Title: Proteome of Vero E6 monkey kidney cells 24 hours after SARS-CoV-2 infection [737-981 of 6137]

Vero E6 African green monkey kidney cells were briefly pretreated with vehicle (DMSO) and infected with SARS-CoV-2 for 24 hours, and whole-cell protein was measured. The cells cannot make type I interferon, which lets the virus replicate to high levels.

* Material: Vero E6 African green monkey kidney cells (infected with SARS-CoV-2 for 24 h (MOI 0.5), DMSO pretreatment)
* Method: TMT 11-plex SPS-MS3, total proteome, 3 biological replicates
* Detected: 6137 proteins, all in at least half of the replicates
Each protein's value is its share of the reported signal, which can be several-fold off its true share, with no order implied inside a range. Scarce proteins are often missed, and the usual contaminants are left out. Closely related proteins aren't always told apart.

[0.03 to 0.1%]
* 7a – ORF7a protein from Severe acute respiratory syndrome coronavirus 2
* A0A0D9QUP1 – UBIQUITIN_CONJUGAT_2 domain-containing protein
* A0A0D9RFF1 – ANK_REP_REGION domain-containing protein
* A0A0D9RQG6 – Argininosuccinate synthase
* A0A0D9SBD4 – D-dopachrome decarboxylase
* AP2A1 – Alpha_adaptinC2 domain-containing protein
* AP3B1 – AP-3 complex subunit beta
* ARHGAP29 – Rho GTPase activating protein 29
* ATP5F1C – ATP synthase subunit gamma
* CAMK2B – Calcium/calmodulin dependent protein kinase II beta
* CDH6 – Cadherin 6
* CHORDC1 – Cysteine and histidine rich domain containing 1
* CISD2 – CDGSH iron sulfur domain 2
* CLIC1 – Chloride intracellular channel protein
* CNBP – CCHC-type zinc finger nucleic acid binding protein
* COPS5 – COP9 signalosome subunit 5
* CORO1C – Coronin
* COX4I1 – Cytochrome c oxidase subunit 4I1
* CPNE3 – Copine 3
* CRK – CRK proto-oncogene, adaptor protein
* DGKA – Diacylglycerol kinase
* DIS3 – DIS3 homolog, exosome endoribonuclease and 3'-5' exoribonuclease
* DNM1L – Dynamin 1 like
* DRG1 – Developmentally regulated GTP binding protein 1
* EED – Embryonic ectoderm development
* EIF5 – Eukaryotic translation initiation factor 5
* FAM49B – Family with sequence similarity 49 member B
* FKBP5 – Peptidylprolyl isomerase
* GSTP1 – Glutathione S-transferase pi 1
* HGS – Hepatocyte growth factor-regulated tyrosine kinase substrate
* HLTF – Helicase like transcription factor
* HOGA1 – 4-hydroxy-2-oxoglutarate aldolase 1
* LACTB2 – Lactamase beta 2
* LRBA – LPS responsive beige-like anchor protein
* LRRC59 – Leucine rich repeat containing 59
* MAP2K2 – Mitogen-activated protein kinase kinase 2
* METAP2 – Methionine aminopeptidase 2
* NAPA – NSF attachment protein alpha
* NFKB2 – Nuclear factor kappa B subunit 2
* PARVA – Parvin alpha
* PHYHIPL – Phytanoyl-CoA 2-hydroxylase interacting protein like
* PLIN3 – Perilipin
* PPP4C – Serine/threonine-protein phosphatase
* PRKCA – Protein kinase C
* PRPF19 – Pre-mRNA processing factor 19
* PSMC2 – Proteasome 26S subunit, ATPase 2
* PSMC5 – Proteasome 26S subunit, ATPase 5
* QARS – Glutaminyl-tRNA synthetase
* RBM28 – RNA binding motif protein 28
* RBP1 – Retinol binding protein 1
* RPL10L – Ribosomal protein L10 like
* RPL14 – Ribosomal_L14e domain-containing protein
* RPS6 – 40S ribosomal protein S6
* RUFY1 – RUN and FYVE domain containing 1
* SAR1B – Secretion associated Ras related GTPase 1B
* SERPINE1 – Serpin family E member 1
* SIN3A – SIN3 transcription regulator family member A
* SLC25A24 – Solute carrier family 25 member 24
* SLC7A5 – Solute carrier family 7 member 5
* SLC9A3R1 – Na(+)/H(+) exchange regulatory cofactor NHE-RF
* SUGT1 – SGT1 homolog, MIS12 kinetochore complex assembly cochaperone
* SYAP1 – Synapse associated protein 1
* TATDN1 – TatD DNase domain containing 1
* TM9SF3 – Transmembrane 9 superfamily member
* TMED4 – Transmembrane p24 trafficking protein 4
* TRIP12 – Thyroid hormone receptor interactor 12
* UBR4 – Ubiquitin protein ligase E3 component n-recognin 4
* WARS – Tryptophanyl-tRNA synthetase
* WFS1 – Wolframin ER transmembrane glycoprotein
* YKT6 – YKT6 v-SNARE homolog

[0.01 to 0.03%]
* A0A0D9QYI0 – Metallothionein
* A0A0D9QYX7 – Glutathione S-transferase omega
* A0A0D9R1K8 – BolA-like protein 2
* A0A0D9R7L9 – RRM domain-containing protein
* A0A0D9R7V8 – Large ribosomal subunit protein eL33
* A0A0D9R8Q0 – Discs large MAGUK scaffold protein 1
* A0A0D9RDK2 – Protein kinase domain-containing protein
* A0A0D9REE3 – Aldedh domain-containing protein
* A0A0D9RNI3 – Phosphatidylinositol transfer protein alpha isoform
* A0A0D9RNM3 – Reticulon
* A0A0D9RPI1 – zf-Tim10_DDP domain-containing protein
* A0A0D9RVT5 – DNA-(apurinic or apyrimidinic site) lyase
* A0A0D9S574 – Farnesyl pyrophosphate synthase
* A0A0D9S890 – Large ribosomal subunit protein uL5
* A0A0D9S986 – Peptidyl-prolyl cis-trans isomerase
* A0A0D9SAS8 – Small ubiquitin-related modifier
* A0A0D9SAW4 – Tubulin-specific chaperone A
* A0A0D9SD96 – Cytochrome c domain-containing protein
* A0A0D9SDP4 – Large ribosomal subunit protein bL20m
* A0A0D9SE17 – 2-iminobutanoate/2-iminopropanoate deaminase
* ABCE1 – ATP binding cassette subfamily E member 1
* ACAA2 – Acetyl-CoA acyltransferase 2
* ACADM – Acyl-CoA dehydrogenase medium chain
* ACBD3 – Acyl-CoA binding domain containing 3
* ACO1 – Aconitase 1
* AKR1A1 – Aldo-keto reductase family 1 member A1
* ANXA3 – Annexin
* AP1M1 – AP-1 complex subunit mu-1
* AP3M1 – AP-3 complex subunit mu-1
* APIP – Methylthioribulose-1-phosphate dehydratase
* AQR – RNA helicase aquarius
* ATE1 – Arginyl-tRNA--protein transferase 1
* ATP1B3 – Sodium/potassium-transporting ATPase subunit beta
* ATP6V1A – ATPase H+ transporting V1 subunit A
* ATP6V1C1 – V-type proton ATPase subunit C
* BASP1 – Brain abundant membrane attached signal protein 1
* CACYBP – Calcyclin binding protein
* CASP7 – Caspase 7
* CBX1 – Chromobox 1
* CHAMP1 – Chromosome alignment maintaining phosphoprotein 1
* CHCHD6 – MICOS complex subunit
* CHMP5 – Charged multivesicular body protein 5
* CLPX – Caseinolytic mitochondrial matrix peptidase chaperone subunit
* COX5B – Cytochrome c oxidase subunit 5B
* CTH – Cystathionine gamma-lyase
* CTNND1 – Catenin delta 1
* CXADR – CXADR Ig-like cell adhesion molecule
* DCPS – Decapping enzyme, scavenger
* DCTN2 – Dynactin subunit 2
* DDX3Y – DEAD-box helicase 3 Y-linked
* DNTTIP2 – Deoxynucleotidyltransferase terminal interacting protein 2
* DPYSL5 – Dihydropyrimidinase like 5
* DRG2 – Developmentally regulated GTP binding protein 2
* DSTN – Destrin, actin depolymerizing factor
* DYNLRB1 – Dynein light chain roadblock
* ECH1 – Enoyl-CoA hydratase 1
* ECHDC1 – Ethylmalonyl-CoA decarboxylase 1
* EHD4 – EH domain containing 4
* EIF3G – Eukaryotic translation initiation factor 3 subunit G
* EIF4G3 – Eukaryotic translation initiation factor 4 gamma 3
* ENY2 – Transcription and mRNA export factor ENY2
* EPS15L1 – Epidermal growth factor receptor pathway substrate 15 like 1
* ERLEC1 – Endoplasmic reticulum lectin 1
* ERP29 – Endoplasmic reticulum resident protein 29
* FKBP11 – Peptidylprolyl isomerase
* FLII – FLII actin remodeling protein
* GAMT – Guanidinoacetate N-methyltransferase
* GBE1 – 1,4-alpha-glucan branching enzyme 1
* GLRX5 – Glutaredoxin 5
* GNA13 – G protein subunit alpha 13
* GSN – Gelsolin
* HK1 – Hexokinase 1
* HNRNPH2 – Heterogeneous nuclear ribonucleoprotein H2
* IDH3A – Isocitrate dehydrogenase
* IGF2BP2 – Insulin like growth factor 2 mRNA binding protein 2
* IST1 – IST1 factor associated with ESCRT-III
* KLC2 – Kinesin light chain 2
* KNTC1 – Kinetochore associated 1
* KPNB1 – Karyopherin subunit beta 1
* LANCL2 – LanC like 2
* LARP1 – La ribonucleoprotein domain family member 1
* LBR – Lamin B receptor
* LIMA1 – LIM domain and actin binding 1
* LRPAP1 – LDL receptor related protein associated protein 1
* LSM2 – U6 snRNA-associated Sm-like protein LSm2
* MAPK1 – Mitogen-activated protein kinase
* MAPK9 – Mitogen-activated protein kinase
* MCM6 – DNA helicase
* METAP1 – Methionine aminopeptidase
* MRPL15 – Mitochondrial ribosomal protein L15
* MRPL38 – Mitochondrial ribosomal protein L38
* MRPL39 – Mitochondrial ribosomal protein L39
* MSI2 – Musashi RNA binding protein 2
* MSN – Moesin
* MTOR – Serine/threonine-protein kinase mTOR
* MYO1E – Myosin IE
* NAMPT – Nicotinamide phosphoribosyltransferase
* NASP – Nuclear autoantigenic sperm protein
* NDUFA10 – NADH dehydrogenase [ubiquinone] 1 alpha subcomplex subunit 10, mitochondrial
* NDUFB5 – NADH:ubiquinone oxidoreductase subunit B5
* NME1 – Nucleoside diphosphate kinase
* NOB1 – RNA-binding protein NOB1
* NOL9 – Nucleolar protein 9
* NOP2 – SAM_MT_RSMB_NOP domain-containing protein
* NOP53 – Ribosome biogenesis protein NOP53
* NUCKS1 – Nuclear casein kinase and cyclin dependent kinase substrate 1
* NUP214 – Nucleoporin 214
* OTUB1 – Ubiquitin thioesterase
* PARD3 – Par-3 family cell polarity regulator
* PDAP1 – PP28 domain-containing protein
* PDS5A – PDS5 cohesin associated factor A
* PDXDC1 – Pyridoxal dependent decarboxylase domain containing 1
* PELO – Protein pelota homolog
* PEPD – Peptidase D
* PEX14 – Peroxisomal biogenesis factor 14
* PFDN1 – Prefoldin subunit 1
* PGRMC2 – Progesterone receptor membrane component 2
* PHPT1 – Phosphohistidine phosphatase 1
* PLPBP – Pyridoxal phosphate homeostasis protein
* PLS3 – Plastin 3
* PPCS – Phosphopantothenoylcysteine synthetase
* PRDX4 – Peroxiredoxin 4
* PREP – Prolyl endopeptidase
* PRKAA2 – Non-specific serine/threonine protein kinase
* PRPSAP1 – Phosphoribosyl pyrophosphate synthetase associated protein 1
* PSMB7 – Proteasome subunit beta
* PSMD10 – Proteasome 26S subunit, non-ATPase 10
* PSMD14 – Proteasome 26S subunit, non-ATPase 14
* PSMD5 – Proteasome 26S subunit, non-ATPase 5
* PSMD7 – Proteasome 26S subunit, non-ATPase 7
* PTPA – Serine/threonine-protein phosphatase 2A activator
* PURB – Purine rich element binding protein B
* QTRT1 – Queuine tRNA-ribosyltransferase catalytic subunit 1
* RAB14 – RAB14, member RAS oncogene family
* RAB1B – RAB1B, member RAS oncogene family
* RBBP9 – RB binding protein 9, serine hydrolase
* RER1 – Protein RER1
* RPS13 – Ribosomal protein S13
* RPS19 – Ribosomal protein S19
* RRM2 – Ribonucleotide reductase regulatory subunit M2
* RRP12 – Ribosomal RNA processing 12 homolog
* RRP15 – Ribosomal RNA processing 15 homolog
* SCAF4 – SR-related CTD associated factor 4
* SEC24D – SEC24 homolog D, COPII coat complex component
* SEPTIN11 – Septin 11
* SEPTIN2 – Septin 2
* SNX2 – Sorting nexin 2
* SON – SON DNA binding protein
* SPTLC2 – Serine palmitoyltransferase long chain base subunit 2
* STMN1 – Stathmin
* TBL1X – Transducin beta like 1 X-linked
* TECR – Trans-2,3-enoyl-CoA reductase
* TP53BP1 – Tumor protein p53 binding protein 1
* TP53BP2 – Tumor protein p53 binding protein 2
* TP53I3 – Tumor protein p53 inducible protein 3
* TPD52 – Tumor protein D52
* TPD52L2 – TPD52 like 2
* TRMT10C – tRNA methyltransferase 10C, mitochondrial RNase P subunit
* TTC1 – Tetratricopeptide repeat domain 1
* TUBA4A – Tubulin alpha chain
* TUBB – Tubulin beta chain
* TXNL1 – Thioredoxin like 1
* U2AF2 – U2 snRNP auxiliary factor large subunit
* UBE2K – Ubiquitin conjugating enzyme E2 K
* UBTF – Upstream binding transcription factor
* UMPS – Uridine monophosphate synthetase
* UQCRFS1 – Cytochrome b-c1 complex subunit Rieske, mitochondrial
* UQCRQ – Ubiquinol-cytochrome c reductase complex III subunit VII
* USP5 – Ubiquitin carboxyl-terminal hydrolase
* USP7 – Ubiquitin specific peptidase 7
* UTP11 – U3 small nucleolar RNA-associated protein 11
* UTP6 – UTP6 small subunit processome component
* VCAN – Versican
* WDR46 – WD repeat domain 46
* YWHAE – Tyrosine 3-monooxygenase/tryptophan 5-monooxygenase activation protein epsilon